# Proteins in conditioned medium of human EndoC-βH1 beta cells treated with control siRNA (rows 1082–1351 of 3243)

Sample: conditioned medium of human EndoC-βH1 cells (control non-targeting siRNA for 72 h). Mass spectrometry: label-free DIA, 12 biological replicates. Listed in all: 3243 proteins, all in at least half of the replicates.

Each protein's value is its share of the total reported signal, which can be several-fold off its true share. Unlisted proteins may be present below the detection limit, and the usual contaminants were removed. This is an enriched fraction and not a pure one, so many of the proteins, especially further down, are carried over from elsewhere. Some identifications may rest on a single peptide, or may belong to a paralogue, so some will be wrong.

HMGCS1 (Hydroxymethylglutaryl-CoA synthase, cytoplasmic): 0.014%, usual location: cytoplasm; CORO1B (Coronin-1B): 0.014%, usual location: cytoplasm and cytoskeleton; ITM2B (Integral membrane protein 2B): 0.014%, usual location: Golgi and cell membrane; NAPA (Alpha-soluble NSF attachment protein): 0.014%, usual location: cell membrane; NIT2 (Omega-amidase NIT2): 0.014%, usual location: cytoplasm; RPL14 (Large ribosomal subunit protein eL14): 0.014%, usual location: cytoplasm; UBQLN1 (Ubiquilin-1): 0.014%, usual location: cytoplasm and nucleus; NIPSNAP3A (Protein NipSnap homolog 3A): 0.014%, usual location: cytoplasm and cytosol; CORO1C (Coronin-1C): 0.014%, usual location: cell membrane and cell projection; GNAS (Neuroendocrine secretory protein 55): 0.014%, usual location: cytoplasmic vesicle and secretory vesicle; AGRN (Agrin): 0.014%, usual location: secreted and extracellular space; IPO5 (Importin-5): 0.014%, usual location: cytoplasm and nucleus; UROD (Uroporphyrinogen decarboxylase): 0.014%, usual location: cytoplasm and cytosol; HEBP1 (Heme-binding protein 1): 0.014%, usual location: cytoplasm; DLG1 (Disks large homolog 1): 0.014%, usual location: cell membrane and basolateral cell membrane; CAST (Calpastatin): 0.014%.
PPP4R2 (Serine/threonine-protein phosphatase 4 regulatory subunit 2): 0.014%, usual location: cytoplasm and cytoskeleton; SUMF2 (Inactive C-alpha-formylglycine-generating enzyme 2): 0.014%, usual location: endoplasmic reticulum; CREG1 (Protein CREG1): 0.014%, usual location: secreted; PSMD11 (26S proteasome non-ATPase regulatory subunit 11): 0.014%, usual location: nucleus and cytoplasm; TPP2 (Tripeptidyl-peptidase 2): 0.014%, usual location: cytoplasm and nucleus; THOP1 (Thimet oligopeptidase): 0.014%, usual location: cytoplasm; HINT2 (Adenosine 5'-monophosphoramidase HINT2): 0.014%, usual location: mitochondrion; TNR (Tenascin-R): 0.014%, usual location: secreted and extracellular space; UBR7 (Putative E3 ubiquitin-protein ligase UBR7): 0.014%; SPON1 (Spondin-1): 0.014%, usual location: secreted and extracellular space; MMAB (Corrinoid adenosyltransferase MMAB): 0.014%, usual location: mitochondrion; TCN2 (Transcobalamin-2): 0.014%, usual location: secreted; NQO2 (Ribosyldihydronicotinamide dehydrogenase [quinone]): 0.014%, usual location: cytoplasm; GTF2F2 (General transcription factor IIF subunit 2): 0.014%, usual location: nucleus; TBL1XR1 (F-box-like/WD repeat-containing protein TBL1XR1): 0.014%, usual location: nucleus; POLR2A (DNA-directed RNA polymerase II subunit RPB1): 0.014%, usual location: nucleus and cytoplasm.
PYM1 (Partner of Y14 and mago): 0.014%, usual location: cytoplasm and nucleus; ACOT7 (Cytosolic acyl coenzyme A thioester hydrolase): 0.014%, usual location: cytoplasm and cytosol; BTF3 (Transcription factor BTF3): 0.014%, usual location: cytoplasm and nucleus; EIF2B1 (Translation initiation factor eIF2B subunit alpha): 0.013%, usual location: cytoplasm and cytosol; EIF2S3 (Eukaryotic translation initiation factor 2 subunit 3): 0.013%, usual location: cytoplasm and cytosol; MAD2L1 (Mitotic spindle assembly checkpoint protein MAD2A): 0.013%, usual location: nucleus and chromosome; RAVER1 (Ribonucleoprotein PTB-binding 1): 0.013%, usual location: nucleus and cytoplasm; CHMP3 (Charged multivesicular body protein 3): 0.013%, usual location: cytoplasm and cytosol; DDX1 (ATP-dependent RNA helicase DDX1): 0.013%, usual location: nucleus and cytoplasm; TBC1D10B (TBC1 domain family member 10B): 0.013%, usual location: cytoplasm and cell membrane; PRPF4 (U4/U6 small nuclear ribonucleoprotein Prp4): 0.013%, usual location: nucleus; RPS14 (Small ribosomal subunit protein uS11): 0.013%, usual location: cytoplasm and nucleus; GUSB (Beta-glucuronidase): 0.013%, usual location: lysosome; PTK2 (Focal adhesion kinase 1): 0.013%, usual location: cell junction and focal adhesion; USO1 (General vesicular transport factor p115): 0.013%, usual location: cytoplasm and cytosol; CASP6 (Caspase-6): 0.013%, usual location: cytoplasm and nucleus.
NAE1 (NEDD8-activating enzyme E1 regulatory subunit): 0.013%, usual location: cell membrane; BCAS2 (Pre-mRNA-splicing factor SPF27): 0.013%, usual location: nucleus and nucleolus; DYNC1H1 (Cytoplasmic dynein 1 heavy chain 1): 0.013%, usual location: cytoplasm and cytoskeleton; COPZ1 (Coatomer subunit zeta-1): 0.013%, usual location: cytoplasm and Golgi; CADPS (Calcium-dependent secretion activator 1): 0.013%, usual location: synapse and cytoplasmic vesicle; EIF2S2 (Eukaryotic translation initiation factor 2 subunit 2): 0.013%, usual location: cytoplasm and cytosol; PDXP (Chronophin): 0.013%, usual location: cytoplasm and cytosol; DHX9 (ATP-dependent RNA helicase A): 0.013%, usual location: nucleus and nucleoplasm; MATR3 (Matrin-3): 0.013%, usual location: nucleus; TRAP1 (Heat shock protein 75 kDa, mitochondrial): 0.013%, usual location: mitochondrion; UBQLN4 (Ubiquilin-4): 0.013%, usual location: nucleus and cytoplasm; SYAP1 (Synapse-associated protein 1): 0.013%, usual location: cytoplasm and perinuclear region; TAF15 (TATA-binding protein-associated factor 2N): 0.013%, usual location: nucleus and cytoplasm; SYNE2 (Nesprin-2): 0.013%, usual location: nucleus and sarcoplasmic reticulum membrane; ESYT1 (Extended synaptotagmin-1): 0.013%, usual location: endoplasmic reticulum and cell membrane; RPS2 (Small ribosomal subunit protein uS5): 0.013%, usual location: cytoplasm and nucleus.
IRF2BPL (Probable E3 ubiquitin-protein ligase IRF2BPL): 0.013%, usual location: nucleus; COL6A1 (Collagen alpha-1(VI) chain): 0.013%, usual location: secreted and extracellular space; UBE2R2 (Ubiquitin-conjugating enzyme E2 R2): 0.013%; COPB1 (Coatomer subunit beta): 0.013%, usual location: cytoplasm and Golgi; SCRN1 (Secernin-1): 0.013%, usual location: cytoplasm; BNIP3L (BCL2/adenovirus E1B 19 kDa protein-interacting protein 3-like): 0.013%, usual location: nucleus and endoplasmic reticulum; PPP5C (Serine/threonine-protein phosphatase 5): 0.013%, usual location: nucleus and cytoplasm; CYB5R3 (NADH-cytochrome b5 reductase 3): 0.013%, usual location: endoplasmic reticulum and mitochondrion; DNAJC9 (DnaJ homolog subfamily C member 9): 0.013%, usual location: nucleus and cytoplasm; GM2A (Ganglioside GM2 activator): 0.013%, usual location: lysosome; ATP6V0D1 (V-type proton ATPase subunit d 1): 0.013%, usual location: membrane and lysosome; COPB2 (Coatomer subunit beta'): 0.013%, usual location: cytoplasm and cytosol; MSRA (Mitochondrial peptide methionine sulfoxide reductase): 0.013%, usual location: mitochondrion and cytoplasm; AP2B1 (AP-2 complex subunit beta): 0.013%, usual location: cell membrane and membrane; IGBP1 (Immunoglobulin-binding protein 1): 0.013%, usual location: cytoplasm; AGO3 (Protein argonaute-3): 0.013%, usual location: cytoplasm and p-body.
EIF3I (Eukaryotic translation initiation factor 3 subunit I): 0.013%, usual location: cytoplasm; CANT1 (Soluble calcium-activated nucleotidase 1): 0.013%, usual location: endoplasmic reticulum and Golgi; PEA15 (Astrocytic phosphoprotein PEA-15): 0.013%, usual location: cytoplasm; NCR3LG1 (Natural cytotoxicity triggering receptor 3 ligand 1): 0.013%, usual location: cell membrane; JUP (Junction plakoglobin): 0.013%, usual location: cell junction and adherens junction; TGFBR3 (Transforming growth factor beta receptor type 3): 0.013%, usual location: cell membrane and secreted; ACTL6A (Actin-like protein 6A): 0.013%, usual location: nucleus; RPL8 (Large ribosomal subunit protein uL2): 0.012%, usual location: cytoplasm; ISY1 (Pre-mRNA-splicing factor ISY1 homolog): 0.012%, usual location: nucleus; DDX39A (ATP-dependent RNA helicase DDX39A): 0.012%, usual location: nucleus and cytoplasm; RABL6 (Rab-like protein 6): 0.012%, usual location: cytoplasm and nucleus; PEF1 (Peflin): 0.012%, usual location: cytoplasm and endoplasmic reticulum; CARS1 (Cysteine--tRNA ligase, cytoplasmic): 0.012%, usual location: cytoplasm; IRF2BP1 (Interferon regulatory factor 2-binding protein 1): 0.012%, usual location: nucleus; CNN3 (Calponin-3): 0.012%; SNRPF (Small nuclear ribonucleoprotein F): 0.012%, usual location: cytoplasm and cytosol.
SRSF7 (Serine/arginine-rich splicing factor 7): 0.012%, usual location: nucleus and cytoplasm; GON7 (EKC/KEOPS complex subunit GON7): 0.012%, usual location: nucleus; RPL18 (Large ribosomal subunit protein eL18): 0.012%, usual location: cytoplasm and cytosol; HNRNPA0 (Heterogeneous nuclear ribonucleoprotein A0): 0.012%, usual location: nucleus; TMSB15A/TMSB15B (Thymosin beta-15A): 0.012%, usual location: cytoplasm and cytoskeleton; SNU13 (NHP2-like protein 1): 0.012%, usual location: nucleus and nucleolus; PRRC1 (Protein PRRC1): 0.012%, usual location: Golgi and cytoplasm; SEC24D (Protein transport protein Sec24D): 0.012%, usual location: cytoplasmic vesicle and copii-coated vesicle membrane; DMTN (Dematin): 0.012%, usual location: cytoplasm and cytosol; STX1A (Syntaxin-1A): 0.012%, usual location: cytoplasmic vesicle and secretory vesicle; CSTF2T (Cleavage stimulation factor subunit 2 tau variant): 0.012%, usual location: nucleus; DTYMK (Thymidylate kinase): 0.012%; SORT1 (Sortilin): 0.012%, usual location: Golgi and endosome membrane; SEPTIN2 (Septin-2): 0.012%, usual location: cytoplasm and cytoskeleton; WDR5 (WD repeat-containing protein 5): 0.012%, usual location: nucleus; DPP4 (Dipeptidyl peptidase 4): 0.012%, usual location: secreted and cell membrane.
SF3B4 (Splicing factor 3B subunit 4): 0.012%, usual location: nucleus; AKR1C2 (Aldo-keto reductase family 1 member C2): 0.012%, usual location: cytoplasm and cytosol; HNRNPM (Heterogeneous nuclear ribonucleoprotein M): 0.012%, usual location: nucleus and nucleolus; EDC4 (Enhancer of mRNA-decapping protein 4): 0.012%, usual location: cytoplasm and p-body; RHOA (Transforming protein RhoA): 0.012%, usual location: cell membrane and cytoplasm; HCFC1 (Host cell factor 1): 0.012%, usual location: cytoplasm and nucleus; NUDT16 (U8 snoRNA-decapping enzyme): 0.012%, usual location: nucleus and nucleoplasm; SMPDL3B (Acid sphingomyelinase-like phosphodiesterase 3b): 0.012%, usual location: secreted and cell membrane; KIF5C (Kinesin heavy chain isoform 5C): 0.012%, usual location: cytoplasm and cytoskeleton; RPL19 (Large ribosomal subunit protein eL19): 0.012%, usual location: cytoplasm; USH1C (Harmonin): 0.012%, usual location: cytoplasm and cytosol; DCTN1 (Dynactin subunit 1): 0.012%, usual location: cytoplasm and cytoskeleton; CHMP1A (Charged multivesicular body protein 1a): 0.012%, usual location: cytoplasm and endosome membrane; NELL2 (Protein kinase C-binding protein NELL2): 0.012%, usual location: secreted; QPRT (Nicotinate-nucleotide pyrophosphorylase [carboxylating]): 0.012%; EMD (Emerin): 0.012%, usual location: nucleus.
DNAJA1 (DnaJ homolog subfamily A member 1): 0.012%, usual location: membrane and cytoplasm; DSC2 (Desmocollin-2): 0.012%, usual location: cell membrane and cell junction; SRSF2 (Serine/arginine-rich splicing factor 2): 0.012%, usual location: nucleus and nucleoplasm; HEXA (Beta-hexosaminidase subunit alpha): 0.012%, usual location: lysosome; TIMM8B (Mitochondrial import inner membrane translocase subunit Tim8 B): 0.012%, usual location: mitochondrion; CADM4 (Cell adhesion molecule 4): 0.012%, usual location: membrane; CASP3 (Caspase-3): 0.012%, usual location: cytoplasm; CHD4 (Chromodomain-helicase-DNA-binding protein 4): 0.012%, usual location: nucleus and cytoplasm; SPIN1 (Spindlin-1): 0.012%, usual location: nucleus and nucleolus; CLIP2 (CAP-Gly domain-containing linker protein 2): 0.012%, usual location: cytoplasm and cytoskeleton; GMPR2 (GMP reductase 2): 0.012%; GABARAP (Gamma-aminobutyric acid receptor-associated protein): 0.012%, usual location: cytoplasmic vesicle and autophagosome membrane; PRKAR2A (cAMP-dependent protein kinase type II-alpha regulatory subunit): 0.012%, usual location: cytoplasm and cell membrane; TUBB3 (Tubulin beta-3 chain): 0.012%, usual location: cytoplasm and cytoskeleton; ACBD3 (Golgi resident protein GCP60): 0.012%, usual location: Golgi and mitochondrion; GIPC2 (PDZ domain-containing protein GIPC2): 0.012%, usual location: cytoplasm.
PLEC (Plectin): 0.012%, usual location: cytoplasm and cytoskeleton; GSPT1 (Eukaryotic peptide chain release factor GTP-binding subunit ERF3A): 0.012%; IMMT (MICOS complex subunit MIC60): 0.012%, usual location: mitochondrion; HTRA2 (Serine protease HTRA2, mitochondrial): 0.012%, usual location: mitochondrion and endoplasmic reticulum; TRIAP1 (TP53-regulated inhibitor of apoptosis 1): 0.012%, usual location: mitochondrion; SDHAF4 (Succinate dehydrogenase assembly factor 4, mitochondrial): 0.012%, usual location: mitochondrion; GGA1 (ADP-ribosylation factor-binding protein GGA1): 0.012%, usual location: Golgi and endosome membrane; ANXA4 (Annexin A4): 0.011%, usual location: zymogen granule membrane; STAU1 (Double-stranded RNA-binding protein Staufen homolog 1): 0.011%, usual location: cytoplasm and rough endoplasmic reticulum; EXOSC9 (Exosome complex component RRP45): 0.011%, usual location: cytoplasm and nucleus; FAM174A (Membrane protein FAM174A): 0.011%, usual location: membrane; NFASC (Neurofascin): 0.011%, usual location: cell membrane and cell junction; RPL23A (Large ribosomal subunit protein uL23): 0.011%, usual location: cytoplasm and nucleus; NRXN1 (Neurexin-1): 0.011%, usual location: presynaptic cell membrane; ABCF1 (ATP-binding cassette sub-family F member 1): 0.011%, usual location: cytoplasm and nucleus; DEK (Protein DEK): 0.011%, usual location: nucleus.
COA6 (Cytochrome c oxidase assembly factor 6 homolog): 0.011%, usual location: mitochondrion; NAA25 (N-alpha-acetyltransferase 25, NatB auxiliary subunit): 0.011%, usual location: cytoplasm; PPP4C (Serine/threonine-protein phosphatase 4 catalytic subunit): 0.011%, usual location: cytoplasm and nucleus; RAB2A (Ras-related protein Rab-2A): 0.011%, usual location: endoplasmic reticulum and melanosome; BCL2L1 (Bcl-2-like protein 1): 0.011%, usual location: mitochondrion and cytoplasmic vesicle; CAMSAP3 (Calmodulin-regulated spectrin-associated protein 3): 0.011%, usual location: cytoplasm and cytoskeleton; LSM14A (Protein LSM14 homolog A): 0.011%, usual location: cytoplasm and p-body; PFDN4 (Prefoldin subunit 4): 0.011%, usual location: nucleus and cytoplasm; EIF3C (Eukaryotic translation initiation factor 3 subunit C): 0.011%, usual location: cytoplasm; RTRAF (RNA transcription, translation and transport factor protein): 0.011%, usual location: nucleus and cytoplasm; FBP1 (Fructose-1,6-bisphosphatase 1): 0.011%; PCYT2 (Ethanolamine-phosphate cytidylyltransferase): 0.011%; PSMC1 (26S proteasome regulatory subunit 4): 0.011%, usual location: cytoplasm and nucleus; LSM1 (U6 snRNA-associated Sm-like protein LSm1): 0.011%, usual location: cytoplasm and p-body; CPA1 (Carboxypeptidase A1): 0.011%, usual location: secreted; HDAC1 (Histone deacetylase 1): 0.011%, usual location: nucleus.
NEDD4L (E3 ubiquitin-protein ligase NEDD4-like): 0.011%, usual location: cytoplasm and Golgi; RAB10 (Ras-related protein Rab-10): 0.011%, usual location: cytoplasmic vesicle membrane and Golgi; EIF3A (Eukaryotic translation initiation factor 3 subunit A): 0.011%, usual location: cytoplasm; PABPC4 (Polyadenylate-binding protein 4): 0.011%, usual location: cytoplasm; RPL31 (Large ribosomal subunit protein eL31): 0.011%, usual location: cytoplasm; ALDOC (Fructose-bisphosphate aldolase C): 0.011%; COX7A2 (Cytochrome c oxidase subunit 7A2, mitochondrial): 0.011%, usual location: mitochondrion; TJP2 (Tight junction protein 2): 0.011%, usual location: cell junction and adherens junction; RBM25 (RNA-binding protein 25): 0.011%, usual location: nucleus and cytoplasm; NRCAM (Neuronal cell adhesion molecule): 0.011%, usual location: cell membrane and cell projection; PPP1R2 (Protein phosphatase inhibitor 2): 0.011%; HACD3 (Very-long-chain (3R)-3-hydroxyacyl-CoA dehydratase 3): 0.011%, usual location: endoplasmic reticulum; DNAJC3 (DnaJ homolog subfamily C member 3): 0.011%, usual location: endoplasmic reticulum; CANX (Calnexin): 0.011%, usual location: endoplasmic reticulum and mitochondrion; CERT1 (Ceramide transfer protein): 0.011%, usual location: cytoplasm and Golgi; ANG (Angiogenin): 0.011%, usual location: secreted and nucleus.
EIF1AD (Probable RNA-binding protein EIF1AD): 0.011%, usual location: nucleus; POLR2D (DNA-directed RNA polymerase II subunit RPB4): 0.011%, usual location: nucleus; SMAP1 (Stromal membrane-associated protein 1): 0.011%, usual location: cell membrane; NKTR (NK-tumor recognition protein): 0.011%, usual location: cell membrane; SPINT1 (Kunitz-type protease inhibitor 1): 0.011%, usual location: secreted and cytoplasm; CKAP5 (Cytoskeleton-associated protein 5): 0.011%, usual location: cytoplasm and cytoskeleton; CGGBP1 (CGG triplet repeat-binding protein 1): 0.011%, usual location: nucleus; CYRIB (CYFIP-related Rac1 interactor B): 0.011%, usual location: membrane and mitochondrion; GIT1 (ARF GTPase-activating protein GIT1): 0.011%, usual location: cytoplasm and synapse; MTMR3 (Phosphatidylinositol-3,5-bisphosphate 3-phosphatase MTMR3): 0.011%, usual location: cytoplasm and cytosol; UBXN1 (UBX domain-containing protein 1): 0.011%, usual location: cytoplasm; VPS36 (Vacuolar protein-sorting-associated protein 36): 0.011%, usual location: cytoplasm and endosome; CPLX2 (Complexin-2): 0.011%, usual location: cytoplasm and cytosol; CKB (Creatine kinase B-type): 0.011%, usual location: cytoplasm and cytosol; LARP1 (La-related protein 1): 0.011%, usual location: cytoplasm and cytoplasmic granule; PGAM5 (Serine/threonine-protein phosphatase PGAM5, mitochondrial): 0.011%, usual location: mitochondrion.
GINS4 (DNA replication complex GINS protein SLD5): 0.011%, usual location: nucleus and chromosome; RO60 (RNA-binding protein RO60): 0.011%, usual location: cytoplasm; NDUFS6 (NADH dehydrogenase [ubiquinone] iron-sulfur protein 6, mitochondrial): 0.011%, usual location: mitochondrion; ATP6V1E1 (V-type proton ATPase subunit E 1): 0.011%, usual location: apical cell membrane and cytoplasmic vesicle; SUGT1 (Protein SGT1 homolog): 0.011%, usual location: cytoplasm and nucleus; COTL1 (Coactosin-like protein): 0.011%, usual location: cytoplasm and cytoskeleton; PSMD10 (26S proteasome non-ATPase regulatory subunit 10): 0.011%, usual location: cytoplasm and nucleus; C2orf49 (Ashwin): 0.011%, usual location: nucleus; SMC3 (Structural maintenance of chromosomes protein 3): 0.011%, usual location: nucleus and chromosome; PRPS1 (Ribose-phosphate pyrophosphokinase 1): 0.011%; RBM3 (RNA-binding protein 3): 0.011%, usual location: nucleus and cytoplasm; SMS (Spermine synthase): 0.011%; KYAT3 (Kynurenine--oxoglutarate transaminase 3): 0.011%; OSBP (Oxysterol-binding protein 1): 0.011%, usual location: cytoplasm and cytosol; GNAI2 (Guanine nucleotide-binding protein G(i) subunit alpha-2): 0.011%, usual location: cytoplasm and cytoskeleton; MRPL12 (Large ribosomal subunit protein bL12m): 0.011%, usual location: mitochondrion.
NIBAN2 (Protein Niban 2): 0.011%, usual location: cytoplasm and cytosol; ASL (Argininosuccinate lyase): 0.011%; MAPK13 (Mitogen-activated protein kinase 13): 0.011%; RNASE4 (Ribonuclease 4): 0.011%, usual location: secreted; PSMC2 (26S proteasome regulatory subunit 7): 0.011%, usual location: cytoplasm; DLST (Dihydrolipoyllysine-residue succinyltransferase component of 2-oxoglutarate dehydrogenase complex, mitochondrial): 0.01%, usual location: mitochondrion and nucleus; TCEAL3 (Transcription elongation factor A protein-like 3): 0.01%, usual location: nucleus; CHCHD3 (MICOS complex subunit MIC19): 0.01%, usual location: mitochondrion and cytoplasm; YTHDF2 (YTH domain-containing family protein 2): 0.01%, usual location: cytoplasm and cytosol; NDUFAB1 (Acyl carrier protein, mitochondrial): 0.01%, usual location: mitochondrion; CIAPIN1 (Anamorsin): 0.01%, usual location: cytoplasm and nucleus; EIF3L (Eukaryotic translation initiation factor 3 subunit L): 0.01%, usual location: cytoplasm; DCK (Deoxycytidine kinase): 0.01%, usual location: nucleus; NAGA (Alpha-N-acetylgalactosaminidase): 0.01%, usual location: lysosome; LBR (Delta(14)-sterol reductase LBR): 0.01%, usual location: nucleus and endoplasmic reticulum; DENR (Density-regulated protein): 0.01%, usual location: cytoplasm.
CDH4 (Cadherin-4): 0.01%, usual location: cell membrane; RAE1 (mRNA export factor RAE1): 0.01%, usual location: cytoplasm and nucleus; STX12 (Syntaxin-12): 0.01%, usual location: endosome membrane and Golgi; IGF2 (Insulin-like growth factor 2): 0.01%, usual location: secreted; RPS6KA3 (Ribosomal protein S6 kinase alpha-3): 0.01%, usual location: nucleus and cytoplasm; ATP6V1D (V-type proton ATPase subunit D): 0.01%, usual location: membrane and cytoplasmic vesicle; PYGB (Glycogen phosphorylase, brain form): 0.01%; DDX3X (ATP-dependent RNA helicase DDX3X): 0.01%, usual location: cell membrane and nucleus; WDR45B (WD repeat domain phosphoinositide-interacting protein 3): 0.01%, usual location: preautophagosomal structure and lysosome; ZC3HAV1L (Zinc finger CCCH-type antiviral protein 1-like): 0.01%; THOC3 (THO complex subunit 3): 0.01%, usual location: nucleus; CCS (Copper chaperone for superoxide dismutase): 0.01%, usual location: cytoplasm; DDAH2 (Putative hydrolase DDAH2): 0.01%, usual location: cytoplasm and mitochondrion; EIF2AK2 (Interferon-induced, double-stranded RNA-activated protein kinase): 0.01%, usual location: cytoplasm and nucleus; LSM12 (Protein LSM12): 0.01%, usual location: cytoplasm; SCIN (Scinderin): 0.01%, usual location: cytoplasm and cytoskeleton.
CCDC25 (Coiled-coil domain-containing protein 25): 0.01%, usual location: cell membrane and endomembrane system; IGSF8 (Immunoglobulin superfamily member 8): 0.01%, usual location: cell membrane; LRRC47 (Leucine-rich repeat-containing protein 47): 0.01%; TPPP3 (Tubulin polymerization-promoting protein family member 3): 0.01%, usual location: cytoplasm and cytoskeleton; RALY (RNA-binding protein Raly): 0.01%, usual location: nucleus; PSMD2 (26S proteasome non-ATPase regulatory subunit 2): 0.01%; DHX15 (ATP-dependent RNA helicase DHX15): 0.01%, usual location: nucleus and nucleolus; KPNA3 (Importin subunit alpha-4): 0.01%, usual location: cytoplasm and nucleus; SNX12 (Sorting nexin-12): 0.01%, usual location: membrane; RPL23 (Large ribosomal subunit protein uL14): 0.01%, usual location: cytoplasm; VPS29 (Vacuolar protein sorting-associated protein 29): 0.01%, usual location: cytoplasm and membrane; UBE2B (Ubiquitin-conjugating enzyme E2 B): 0.01%, usual location: cell membrane and nucleus; FAM136A (Protein FAM136A): 0.01%; SPRYD4 (SPRY domain-containing protein 4): 0.01%.